# PA14_12360 (DUF1820 family protein), Pseudomonas aeruginosa

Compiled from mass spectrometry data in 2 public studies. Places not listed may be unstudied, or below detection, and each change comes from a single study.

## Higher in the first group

• Pseudomonas aeruginosa UCBPP-PA14 cells in MOPS minimal medium; nutrient-replete growth vs 48 h nitrogen starvation: 13× (n=4)
• Pseudomonas aeruginosa PA14 liquid cultures; 3 h vs 1 h of growth: 1.7× (n=4)

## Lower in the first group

• Pseudomonas aeruginosa PA14 liquid cultures; 10 h vs 1 h of growth: 1.8× (n=4)